# Homo sapiens WRAP53 (Telomerase Cajal body protein 1)

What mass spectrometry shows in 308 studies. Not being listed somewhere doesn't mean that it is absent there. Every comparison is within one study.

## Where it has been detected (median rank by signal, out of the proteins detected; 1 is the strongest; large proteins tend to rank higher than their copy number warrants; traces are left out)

* HBEC3-KT cells — no. 1200 of 4600 (1 study)
* OV81.2 cells — no. 2000 of 7200 (1 study)
* Flp-In T-REx 293 cells — no. 2300 of 8300 (1 study)
* HUVEC-CS cells — no. 2100 of 5900 (1 study)
* UM-UC-3 cells — no. 1800 of 4100 (2 studies, 1300 to 2200)
* cultured breast cell line — no. 2300 of 6900 (1 study)
* jejunal enteroids — no. 2400 of 6700 (1 study)
* KBM-7 cells — no. 2800 of 7500 (1 study)
* OV231 cells — no. 2700 of 7200 (1 study)
* KM12 cells — no. 2700 of 6700 (1 study)
* MO3.13 cells — no. 1800 of 3200 (1 study)
* Flp-In 293 cells — no. 2900 of 7700 (1 study)
* LM2 cells — no. 2900 of 7400 (1 study)
* ERα-CALUX cells — no. 2400 of 4700 (1 study)
* colon cancer cells — no. 2900 of 6100 (1 study)
* H1299 cells — no. 3200 of 7300 (3 studies, 2400 to 4900)
* D283 Med cells — no. 3700 of 9600 (1 study)
* SK-MEL-28 cells — no. 3900 of 11000 (1 study)
* HCT116 cells — no. 3100 of 6700 (16 studies, middle half 2700 to 3600)
* iPSC-derived neurons — no. 3400 of 8100 (3 studies, 3000 to 5300)
* EA.hy926 cells — no. 3400 of 7900 (2 studies, 3200 to 3500)
* pancreatic stellate cells — no. 2500 of 4200 (1 study)
* HMC3 cells — no. 3400 of 8100 (2 studies, 2900 to 4000)
* EGI-1 cells — no. 2900 of 5800 (1 study)
* breast tumor — no. 2600 of 4600 (1 study)
* AC16 cells — no. 3100 of 6500 (2 studies, 3000 to 3200)
* NALM-6 cells — no. 3500 of 8100 (1 study)
* 1321N1 cells — no. 4100 of 11000 (1 study)
* A549 cells (Homo sapiens with Simian adenovirus Y25 with Severe acute respiratory syndrome coronavirus 2) — no. 3100 of 6400 (1 study)
* TIG-3 cells — no. 3300 of 6700 (1 study)
* NCI-H929 cells — no. 3900 of 8500 (1 study)
* A549 cells — no. 3600 of 7300 (17 studies, middle half 3000 to 4100)
* 1BR3-hTERT cells — no. 3600 of 7400 (1 study)
* cerebral organoids — no. 3400 of 6500 (2 studies, 2700 to 4100)
* neural stem cells — no. 3900 of 8400 (2 studies, 3700 to 4100)
* HEK293T cells — no. 3500 of 6700 (24 studies, middle half 2800 to 4000)
* SNU-423 cells — no. 3500 of 6600 (1 study)
* A673 cells — no. 3400 of 6300 (1 study)
* iPSC-derived cardiomyocytes — no. 4000 of 8600 (2 studies, 2700 to 5300)
* keratinocytes — no. 2800 of 4200 (1 study)
* HEL cells — no. 3200 of 5500 (1 study)
* OECM-1 cells — no. 3600 of 6700 (1 study)
* MIA PaCa-2 cells — no. 3400 of 6100 (5 studies, 2800 to 4200)
* MCF-7 cells — no. 3900 of 7700 (6 studies, 3000 to 5300)
* RKO cells — no. 3600 of 6600 (2 studies, 3500 to 3700)
* AML cells — no. 3400 of 6000 (1 study)
* SH-SY5Y cells — no. 4000 of 8200 (6 studies, 3300 to 5400)
* bladder cancer cell lines — no. 3100 of 4900 (1 study)
* U2OS cells — no. 3800 of 7400 (9 studies, middle half 3000 to 4600)
* SW480 cells — no. 4000 of 7900 (5 studies, 3500 to 4200)
* induced pluripotent stem cells — no. 4000 of 7900 (10 studies, middle half 3800 to 4200)
* NCI-H292 cells — no. 3500 of 6000 (1 study)
* CD4+ T cells — no. 4000 of 7700 (2 studies, 3300 to 4600)
* NB1 cells — no. 4100 of 8300 (2 studies, 3900 to 4300)
* LNCaP AI cells — no. 3700 of 6700 (1 study)
* SCaBER cells — no. 3300 of 5400 (1 study)
* Hep3B2.1-7 cells — no. 3700 of 6600 (1 study)
* HCCLM3 cells — no. 3500 of 5800 (1 study)
* PANC-1 cells — no. 3800 of 7200 (4 studies, 3300 to 4800)
* HCT-15 cells — no. 3500 of 5900 (2 studies, 3400 to 3600)
* MOLT-4 cells — no. 3300 of 5000 (1 study)
* SNU-C5 cells (Homo sapiens with Escherichia coli) — no. 4400 of 9100 (1 study)
* GAMG cells — no. 3800 of 6600 (1 study)
* SNU-C5 cells — no. 4100 of 8000 (1 study)
* cancer cell lines — no. 3800 of 6600 (1 study)
* H460 cells — no. 3800 of 6500 (1 study)
* A431 cells — no. 4200 of 8000 (2 studies, 3000 to 5400)
* HAP1 cells — no. 4000 of 7100 (7 studies, 2600 to 4600)
* QBI-293 cells — no. 3900 of 7000 (1 study)
* BLM cells — no. 4100 of 7700 (1 study)
* HEK293T cells (Homo sapiens with Severe acute respiratory syndrome coronavirus 2) — no. 3400 of 5200 (1 study)
* Jurkat cells — no. 4100 of 7500 (7 studies, 3100 to 5200)
* HEK293 cells — no. 4000 of 7100 (20 studies, middle half 3400 to 4300)
* LNCaP cells — no. 3800 of 6400 (4 studies, 3000 to 4600)
* A549-ACE2 cells — no. 3800 of 6300 (1 study)
* NT2-D1 cells — no. 3400 of 5000 (1 study)
* NCI-H660 cells — no. 4600 of 9500 (1 study)
* HEK293 Flp-In cells — no. 4400 of 8400 (1 study)
* LM3 cells — no. 3500 of 5300 (1 study)
* OVCAR-3 cells — no. 4500 of 8700 (2 studies, 2700 to 6200)
* choroid plexus organoids — no. 3800 of 6300 (1 study)
* MDA-MB-231 cells — no. 3800 of 6300 (10 studies, middle half 2900 to 4300)
* PEO1 cells — no. 3900 of 6300 (1 study)
* Huh7 cells — no. 4400 of 8200 (5 studies, 2900 to 5100)
* NCI-H1975 cells — no. 4400 of 7900 (1 study)
* giant cell tumor of bone cells — no. 4100 of 7000 (1 study)
* LS174T cells — no. 3800 of 6000 (1 study)
* A375 cells — no. 4400 of 8000 (4 studies, 4100 to 4700)
* K562 cells — no. 4300 of 7700 (8 studies, middle half 3800 to 4700)
* telencephalic organoids — no. 3800 of 5900 (1 study)
* LS180 cells — no. 5200 of 11000 (1 study)
* A549-ACE2 cells (Homo sapiens with Severe acute respiratory syndrome coronavirus 2) — no. 4000 of 6300 (1 study)
* IGROV1 cells — no. 3600 of 5200 (1 study)
* iPSC-derived macrophages — no. 4800 of 9100 (1 study)
* PC-3 cells — no. 4600 of 8300 (2 studies, 4300 to 4800)
* A2780 cells — no. 4400 of 7600 (2 studies, 4300 to 4400)
* articular chondrocytes — no. 4300 of 7200 (1 study)
* HT-29 cells — no. 4600 of 8300 (2 studies, 4000 to 5200)
* DU145 cells — no. 4000 of 6200 (2 studies, 3800 to 4200)
* lymphoma cell lines — no. 4800 of 9100 (1 study)
* OVCAR-8 cells — no. 3900 of 6000 (1 study)
* embryonic stem cells — no. 4600 of 8300 (2 studies, 4400 to 4800)
* SW620 cells — no. 4100 of 6500 (3 studies, 2400 to 4400)
* pluripotent stem cells — no. 3800 of 5600 (1 study)
* cultured cancer cells — no. 4700 of 8300 (1 study)
* A375R cells — no. 3900 of 5600 (1 study)
* osteosarcoma cells — no. 4400 of 7100 (1 study)
* DKFZ-BT40 cells — no. 3900 of 5600 (1 study)
* colorectal cancer organoids — no. 4200 of 6400 (1 study)
* skin tumor — no. 4200 of 6500 (1 study)
* K029A cells — no. 4200 of 6300 (1 study)
* JJN-3 cells — no. 4800 of 8400 (1 study)
* BT-549 cells — no. 4100 of 5900 (2 studies, 3300 to 4800)
* BJ-5ta cells — no. 4300 of 6400 (1 study)
* MM.1S cells — no. 4500 of 7000 (3 studies, 4200 to 5600)
* LPS141 cells — no. 4800 of 8200 (1 study)
* hTERT RPE-1 cells — no. 4700 of 7800 (2 studies, 4400 to 5000)
* NCI-H2030 cells — no. 4800 of 7900 (1 study)
* A549 cells (Homo sapiens with Influenza A virus) — no. 5000 of 8800 (2 studies, 4200 to 5800)
* prostate cancer cells — no. 5300 of 9600 (1 study)
* KYSE-270 cells — no. 4900 of 8300 (1 study)
* T-REx-293 cells — no. 5200 of 8900 (1 study)
* DLD-1 cells — no. 5200 of 8900 (3 studies, 3600 to 5800)
* HaCaT cells — no. 5200 of 9000 (2 studies, 4600 to 5800)
* SU.86.86 cells — no. 4900 of 7900 (1 study)
* MEL202 R625G-DEG cells — no. 4900 of 7900 (1 study)
* trophectoderm-like cells — no. 5100 of 8600 (1 study)
* HMy2.C1R cells — no. 4900 of 7700 (1 study)
* glioblastoma cells — no. 5200 of 8700 (2 studies, 4500 to 5800)
* RC-K8 cells — no. 4900 of 7800 (1 study)
* mobilized peripheral blood CD34+ cells — no. 5100 of 8300 (1 study)
* LX-2 cells — no. 4800 of 7300 (2 studies, 4700 to 4800)
* H441 cells — no. 4900 of 7700 (2 studies, 4500 to 5400)
* HepG2 cells — no. 5000 of 8000 (8 studies, middle half 4500 to 5600)
* bone marrow mesenchymal stem cells — no. 4700 of 7100 (1 study)
* HFFF-TERT fibroblasts (Homo sapiens with Vaccinia virus) — no. 4800 of 7200 (1 study)
* microglia — no. 4800 of 7200 (1 study)
* medulloblastoma — no. 5000 of 7700 (2 studies, 4500 to 5400)
* THP-1 cells — no. 4800 of 7100 (1 study)
* T-ALL cells — no. 5000 of 7500 (1 study)
* SaOS-2 cells — no. 4800 of 7000 (1 study)
* hESC-derived organoids — no. 4900 of 7200 (1 study)
* fibroblasts — no. 5100 of 7600 (1 study)
* HFFF-TERT fibroblasts — no. 4900 of 7000 (1 study)
* HT-1080 cells — no. 5400 of 8500 (2 studies, 5300 to 5600)
* endothelial colony forming cells — no. 5400 of 8300 (1 study)
* PSN1 cells — no. 5600 of 8900 (1 study)
* BT-20 cells — no. 5300 of 8100 (1 study)
* iPSC-derived neural cells — no. 5400 of 8300 (1 study)
* cholangiocytes — no. 5100 of 7500 (1 study)
* HFFF-TERT fibroblasts (Homo sapiens with Human betaherpesvirus 5) — no. 5300 of 7800 (1 study)
* brain endothelial cells — no. 5500 of 8500 (1 study)
* SK-MEL-147 cells — no. 5400 of 8000 (1 study)
* embryoid bodies — no. 5900 of 9500 (1 study)
* iPSC-derived neuronal cells — no. 5300 of 7600 (1 study)
* medulloblastoma tumor — no. 5500 of 8300 (1 study)
* iPSC-derived retinal pigment epithelium — no. 5300 of 7600 (1 study)
* leukemic stem/progenitor cells — no. 5400 of 7800 (1 study)
* aortic endothelial cells — no. 5800 of 8600 (1 study)
* COR-L24 cells — no. 5800 of 8500 (1 study)
* SEM cells — no. 5600 of 8100 (1 study)
* kidney endothelial cells — no. 5800 of 8500 (1 study)
* lung endothelial cells — no. 5800 of 8500 (1 study)
* MDA-MB-468 cells — no. 6600 of 11000 (1 study)
* Merkel cell carcinoma xenograft tumor (Homo sapiens with Mus musculus) — no. 7200 of 11000 (1 study)

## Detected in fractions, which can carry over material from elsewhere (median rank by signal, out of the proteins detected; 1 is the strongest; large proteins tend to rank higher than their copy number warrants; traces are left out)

* HEK293 cells, chromatin — no. 1300 of 4500 (1 study)

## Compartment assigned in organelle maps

* cytosol (UniProt gives nucleus and cajal body) — A549 cells

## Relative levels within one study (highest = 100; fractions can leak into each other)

* HEK293T cells 100, Jurkat cells 73, CAL-33 cells 46, SK-N-AS cells 27
* HuH-1 cells 100, HLF cells 94, PH5CH hepatocytes 89, HLE cells 87, down to SNU-182 cells 20
* MIA PaCa-2 cells 100, PANC-1 cells 57, AsPC-1 cells 28, HPAC cells 25, down to SW1990 cells 10
* HuH-1 cells 100, PH5CM-LTb1 cells 93, HLF cells 93, PH5CH cells 88, down to SNU-182 cells 20
* NCI-H23 cells culture medium 100, NCI-H1975 cells culture medium 77, NCI-H1437 cells culture medium 32

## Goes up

* human HCT116 cells | indisulam (24 h) vs DMSO | 1.5× (n=6)
* human HEK293T cells | MLN4924 vs DMSO in complete medium | 1.5× (n=4)
* human induced pluripotent stem cells 201B7 vs human dermal fibroblasts HDF1388 in culture | iPSC 201B7 vs parental dermal fibroblasts | 4.2× (n=3)
* in vitro differentiated human SGBS adipocytes | 10 µM TBBPA vs DMSO (8 days) | 1.6× (n=4)
* human WERI-RB1 retinoblastoma cells | etoposide-resistant WERI-ETOR vs parental WERI-RB1 | 1.5× (n=5)

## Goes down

* human 1BR3-hTERT immortalized fibroblasts | 6 Gy irradiation (48 h) vs untreated, in PBRM1 knockout cells | 1.9× (n=2)
* human A375 melanoma cells | vemurafenib (24 h) vs untreated | 1.8× (n=3)
* human A549 lung carcinoma cells | cisplatin vs dimethylformamide vehicle | 2× (n=5)
* human ASC/TERT1 adipose-derived mesenchymal stem cells carrying an empty vector | osteogenic induction for 14 days vs growth medium (day 0), mock control cells | 2× (n=3)
* human BT474 breast cancer cells | 20 µM E2 vs untreated | 2.3× (n=4)
* cultured human cells | covalent PIN1 inhibitor CL41 vs DMSO | 1.4× (n=2)
* human HAP1 cells | IFNα2a vs untreated, in USP18 knockout | quantified only in KO (n=3)
* human HCC827 lung adenocarcinoma cells | gefitinib-resistant HCC827/GR vs parental HCC827 | 1.8× (n=3)
* human HEK293T cells | NDUFB10 knockout vs wild type | 1.6× (n=3)
* human HT29 colorectal cancer cells | PHD2 and GSTP1 double knockout vs control | 1.8× (n=3)
* proliferative early-passage human IMR90 lung fibroblasts | Inflachromene (5 days) vs untreated | 2.5× (n=3)
* proliferative early-passage human IMR90 lung fibroblasts | DMAG-17 (3 days) vs untreated | 1.6× (n=3)
* proliferative early-passage human IMR90 lung fibroblasts | serum starvation (0.01% FBS, 1 day) vs complete medium | 1.8× (n=3)
* induced hepatocytes differentiated from human iPSCs in culture vs human induced pluripotent stem cells | induced hepatocytes vs iPSCs, both control | 2.8× (n=5)
* human hiPSC-derived Ngn2-induced neurons vs human hiPSCs | Ngn2-induced neurons (18 days) vs hiPSCs | 19× (n=2)
* H9 human embryonic stem cells differentiating into induced neurons by NGN2 induction | day 4 vs day 0 of neuronal differentiation | 1.6× (n=2)
* H9 human embryonic stem cells differentiating into induced neurons by NGN2 induction | day 6 vs day 0 of neuronal differentiation | 1.5× (n=2)
* H9 human embryonic stem cells differentiating into induced neurons by NGN2 induction | day 8 vs day 0 of neuronal differentiation | 1.5× (n=2)
* H9 human embryonic stem cells differentiating into induced neurons by NGN2 induction | day 10 vs day 0 of neuronal differentiation | 1.5× (n=2)
* H9 human embryonic stem cells differentiating into induced neurons by NGN2 induction | day 12 vs day 0 of neuronal differentiation | 1.4× (n=2)
* human iPSC-derived cells carrying doxycycline-inducible NGN2, cultured feeder-free | day 7 of neuronal induction vs undifferentiated iPSCs | 3.6× (n=3)
* human iPSC-derived cells carrying doxycycline-inducible NGN2, cultured feeder-free | day 14 of neuronal induction vs undifferentiated iPSCs | 3.1× (n=3)
* human iPSC-derived cardiomyocytes | day 60 vs day 5 of maturation, wild type | 11× (n=3)
* human iPSC-derived cardiomyocytes | day 60 vs day 5 of maturation, cTnC D65A mutant | 4.7× (n=3)
* human induced pluripotent stem cells differentiated into keratinocytes in culture | day 17 of differentiation vs day 0 | 2.1× (n=5)
* human KOLF2.1J iPSCs differentiated into neurons in culture | day 3 of neuronal differentiation vs undifferentiated iPSCs | 2.2× (n=5)
* human KOLF2.1J iPSCs differentiated into neurons in culture | day 7 of neuronal differentiation vs undifferentiated iPSCs | 4.7× (n=5)
* human KOLF2.1J iPSCs differentiated into neurons in culture | day 10 of neuronal differentiation vs undifferentiated iPSCs | 4.8× (n=5)
* human KOLF2.1J iPSCs differentiated into neurons in culture | day 14 of neuronal differentiation vs undifferentiated iPSCs | 5× (n=5); this study has 2 more such comparisons
* human NGN3-inducible iPSC-derived neurons (NGN3m line) differentiated in culture | day 5 vs day 0 of doxycycline-induced NGN3 differentiation | 1.7× (n=3)
* human NGN3-inducible iPSC-derived neurons (NGN3m line) differentiated in culture | day 5 vs day 3 of doxycycline-induced NGN3 differentiation | 1.6× (n=3)
* human Ff-I01 iPSCs differentiated into hepatocyte-like cells in 2D culture | day 4 of differentiation vs day 0 iPSCs | 1.6× (n=2)
* human Ff-I01 iPSCs differentiated into hepatocyte-like cells in 2D culture | day 7 of differentiation vs day 0 iPSCs | 1.4× (n=3)
* human Ff-I01 iPSCs differentiated into hepatocyte-like cells in 2D culture | day 9 of differentiation vs day 0 iPSCs | 1.6× (n=3)
* human Ff-I01 iPSCs differentiated into hepatocyte-like cells in 2D culture | day 11 of differentiation vs day 0 iPSCs | 2.1× (n=3); this study has 3 more such comparisons
* immortalized human KM155C25 skeletal muscle satellite cells | differentiation day 2 (48 h) vs proliferating myoblasts (day -1) | 1.4× (n=3)
* immortalized human KM155C25 skeletal muscle satellite cells | differentiation day 3 (72 h) vs proliferating myoblasts (day -1) | 1.5× (n=3)
* immortalized human KM155C25 skeletal muscle satellite cells | differentiation day 4 (96 h) vs proliferating myoblasts (day -1) | 1.5× (n=3)
* human LNCaP cells grown in charcoal-stripped serum medium | 10 nM R1881 vs ethanol vehicle | 2× (n=3)
* human LNCaP cells | compound T (48 h) vs DMSO | 1.8× (n=3)
* human LUHMES cells differentiated towards neurons in culture | day 15 of differentiation vs day 0, wild type | 1.9× (n=3)
* human MDA-MB-231 breast cancer cells | palbociclib (7 days) vs DMSO, in serum-containing medium | 1.9× (n=2)
* human MDA-MB-231 breast cancer cells | palbociclib (7 days) vs DMSO, serum-free medium for the last 24 h | 1.6× (n=3)
* serum-free culture medium of human MDA-MB-231 breast cancer cells | palbociclib (7 days) vs DMSO | 1.5× (n=3)
* human MDA-MB-231 triple-negative breast cancer cells | radioresistant vs parental (radiosensitive) | 3.4× (n=3)
* human MO3.13 oligodendroglial cell line | PMA (96 h) vs untreated | 1.6× (n=3)
* primary human nasal epithelial cells differentiated at air-liquid interface | SARS-CoV-2 infection (72 h) vs mock infection | 1.5× (n=6)
* human NB1 neuroblastoma cells | ALKAL2 with lorlatinib vs ALKAL2 alone, 24 h | 1.3× (n=2)
* human OMM2.5 uveal melanoma cells expressing Cas9 with a doxycycline-inducible CDS2 sgRNA | doxycycline-induced CDS2 knockout vs DMSO vehicle | 1.4× (n=3)
* human PANC-1 pancreatic cancer cells | RMC-7977 (168 h) vs DMSO | 1.5× (n=3)
* pancreatic cells differentiated in vitro from human embryonic stem cell line HUES8 | day 59 duct-like organoids vs day 13 pancreatic progenitors | 1.3× (n=3)
* human PC-3 prostate cancer cells | β-boswellic acid (50 µM, 48 h) vs untreated | 1.8× (n=3)
* human SH-SY5Y neuroblastoma cells | differentiated vs undifferentiated, wild type | 1.6× (n=3)
* human SH-SY5Y neuroblastoma cells | retinoic acid in 10% FBS for 6 days vs undifferentiated | 1.5× (n=3)
* human SW1222 colorectal cancer cells | hypoxia vs normoxia, both at pH 6.4 | 1.9× (n=3)
* human SW1222 colorectal cancer cells | acidic pH 6.4 vs pH 7.4, both in hypoxia | 1.7× (n=3)
* human U2OS osteosarcoma cells | Nutlin-3a (24 h) vs DMSO, in parental cells | 1.8× (n=10)
* human U2OS osteosarcoma cells | Nutlin-3a (24 h) vs DMSO, in RFX7 knock-out cells | 1.9× (n=10)
* human UM-Chor1 chordoma cells expressing Cas9 | TBXT-inhibiting DARPin D4 vs control DARPin E3_5, both with non-targeting sgRNA | 1.7× (n=3)

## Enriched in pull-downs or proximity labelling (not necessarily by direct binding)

* Strep affinity pull-downs from human HEK293T cells | TwinStrep-AMPK alpha1 pull-down vs vector control pull-down | quantified only in AMPK alpha1 bait (n=3)
* BioID proximity-labelled proteins from human T-REx HEK293 cells | NS5 BioID vs negative control | 5.8× (n=4)

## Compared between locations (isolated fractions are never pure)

* Homo sapiens CD4+ T cells | nucleus vs cytosol, resting cells | 3.7× higher (n=3)
* Homo sapiens HEK293F cells | nuclear fraction vs cytoplasmic fraction | 2.1× higher (n=4)
* Homo sapiens | HepG2 cells vs PH5CH hepatocytes | 1.5× lower (n=3)

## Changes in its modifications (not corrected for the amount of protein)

* S103 phosphorylation (Q9BUR4): human OVCAR5 ovarian cancer cells | cisplatin for 24 h vs untreated, V5-CT45 cells | quantified only in CT45 cisplatin 24h (n=4)
* S26 phosphorylation (Q9BUR4): human 5637 bladder cancer cells | hypoxia and glucose deprivation vs normoxia and glucose-replete | 2× lower (n=3)
* S26 phosphorylation (Q9BUR4): human BL-2 Burkitt lymphoma cells | 30 min anti-IgM stimulation vs unstimulated, both with DMSO solvent | 1.5× higher (n=2)
* S26 phosphorylation (Q9BUR4): human cardiac myocytes (HCM) in culture | 10% serum (10 min) vs untreated | 2× lower (n=4)
* S26 phosphorylation (Q9BUR4): human OVCAR5 ovarian cancer cells | cisplatin for 24 h vs untreated, V5 control cells | 1.7× higher (n=4)
* S26 phosphorylation (Q9BUR4): human OVCAR5 ovarian cancer cells | cisplatin for 24 h vs untreated, V5-CT45 cells | 1.6× higher (n=4)
* S26 and/or S30 phosphorylation (Q9BUR4): human HMEC-1 microvascular endothelial cells | calcium ionophore-derived EVs (30 min) vs PBS | 1.7× lower (n=3)
* S30 phosphorylation (Q9BUR4): human OVCAR5 ovarian cancer cells | cisplatin for 24 h vs untreated, V5 control cells | 2× higher (n=4)
* S491 phosphorylation (Q9BUR4): human HepG2 cells | 10% serum (10 min) vs untreated | 4.3× lower (n=4)
* S491 phosphorylation (Q9BUR4): human OVCAR5 ovarian cancer cells | cisplatin for 24 h vs untreated, V5-CT45 cells | 1.6× lower (n=4)
* S491 phosphorylation (Q9BUR4): differentiated human SGBS adipocytes at day 12 vs human SGBS preadipocytes | differentiated adipocytes (solvent) vs preadipocytes | 3.8× higher (n=4)
* S54 phosphorylation (Q9BUR4): human OVCAR5 ovarian cancer cells | cisplatin for 24 h vs untreated, V5-CT45 cells | quantified only in CT45 untreated (n=4)
* S54 phosphorylation (Q9BUR4): human pluripotent stem cells differentiating into cerebral organoids | 8 days vs 0 min of differentiation | 1.3× higher (n=4)
* S54 phosphorylation (Q9BUR4): human T24 bladder cancer cells | hypoxia and glucose deprivation vs normoxia and glucose-replete | 2.1× higher (n=3)
* S85 phosphorylation (Q9BUR4): human RPE-1 retinal pigment epithelial cells | DYRK1A(WT)-SFB overexpression vs parental | 1.4× lower (n=4)
* S85 and/or S90 phosphorylation (Q9BUR4): human skin-derived mast cells cultured from skin | SCF (30 min) vs untreated | quantified only in SCF 30 min (n=3)
* S85 and/or S90 phosphorylation (Q9BUR4): human skin-derived mast cells cultured from foreskin tissue | SCF (30 min) vs untreated | quantified only in SCF 30 min (n=3)
* S90 phosphorylation (Q9BUR4): human MCF7 breast cancer cells | long-term oestrogen deprivation (LTED) vs estradiol-supplemented wild type | 2.9× lower (n=3)
* S90 phosphorylation (Q9BUR4): human SW837 colorectal cancer cells | MRTX1257 (72 h) vs DMSO | 1.6× higher (n=4)
* S90 phosphorylation (Q9BUR4): human U251 glioblastoma cells | 10 µM ALGERNON (72 h) vs untreated | 4.1× lower (n=4)